== C-type lectin domain containing 11A (CLEC11A) in Bos taurus [A5D7L1] ==

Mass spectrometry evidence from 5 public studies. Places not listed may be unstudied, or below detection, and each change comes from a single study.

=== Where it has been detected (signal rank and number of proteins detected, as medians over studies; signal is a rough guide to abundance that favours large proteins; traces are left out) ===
* testis	rank 2700 of 4400 (1 study)

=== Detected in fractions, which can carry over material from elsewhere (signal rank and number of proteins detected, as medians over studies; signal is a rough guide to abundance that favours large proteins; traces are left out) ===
* bone, guanidine HCl extract	rank 63 of 620 (1 study)
* bone, hydroxylamine extract of residue	rank 54 of 290 (1 study)
* bone, hydroxylamine extract	rank 80 of 410 (1 study)
* blood serum, filter-retained particles	rank 220 of 1100 (1 study)
* ovarian cortex, decellularized extracellular matrix	rank 480 of 1900 (1 study)
* ovarian medulla, decellularized extracellular matrix	rank 620 of 2200 (1 study)

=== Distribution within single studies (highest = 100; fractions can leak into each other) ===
* ovarian cortex decellularized extracellular matrix 100, ovarian medulla decellularized extracellular matrix 60, endometrium decellularized extracellular matrix 15, oviduct decellularized extracellular matrix 14

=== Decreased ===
* TNFα/IL-6/sIL-6R cytokines vs untreated — culture medium of knee articular cartilage explants from 1-2-week-old calves — 5.5x (n=3)
* injury plus cytokines vs untreated — culture medium of knee articular cartilage explants from 1-2-week-old calves — 1.9x (n=3)
* dexamethasone vs untreated — culture medium of knee articular cartilage explants from 1-2-week-old calves — 2.6x (n=3)
* dexamethasone vs none, both after mechanical injury — culture medium of knee articular cartilage explants from 1-2-week-old calves — 2.6x (n=3)